**RPS6KB1 – Ribosomal protein S6 kinase, Gallus gallus [F1P4J0]**

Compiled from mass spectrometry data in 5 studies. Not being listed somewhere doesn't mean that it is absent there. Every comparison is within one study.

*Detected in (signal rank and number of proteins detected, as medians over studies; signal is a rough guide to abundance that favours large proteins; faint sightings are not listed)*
• midbrain [#2100 of 5800 (1 study)]
• bursa of Fabricius (Gallus gallus with Reticuloendotheliosis virus) [#2700 of 5600 (1 study)]
• DT40 cells [#2900 of 5100 (2 studies, 2600 to 3100)]
• liver [#3100 of 5300 (1 study)]